PCMT1, Protein-L-isoaspartate O-methyltransferase, Canis lupus [E2R3G3]

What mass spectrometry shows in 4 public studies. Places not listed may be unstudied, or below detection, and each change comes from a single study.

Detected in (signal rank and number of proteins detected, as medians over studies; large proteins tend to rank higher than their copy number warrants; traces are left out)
• endothelial colony-forming cells — no. 900 of 7200 (1 study)
• MDCK cells (Canis lupus familiaris with Influenza A virus) — no. 530 of 1300 (1 study)
• SI-6 cells (Canis lupus familiaris with Influenza A virus) — no. 540 of 1300 (1 study)
• cerebrospinal fluid — no. 460 of 1000 (1 study)

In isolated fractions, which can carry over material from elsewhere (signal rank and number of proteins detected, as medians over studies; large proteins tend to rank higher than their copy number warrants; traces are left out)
• cerebrospinal fluid, SEC fraction 4 — no. 290 of 1100 (1 study)
• cerebrospinal fluid, extracellular vesicles — no. 360 of 1300 (1 study)
• distal colon, mucus — no. 940 of 3600 (1 study)
• duodenum, mucus — no. 990 of 3300 (1 study)

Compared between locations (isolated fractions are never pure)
• SEC fraction 3 (EV-enriched) vs intact CSF — pooled cerebrospinal fluid from dogs — 3x higher (n=3)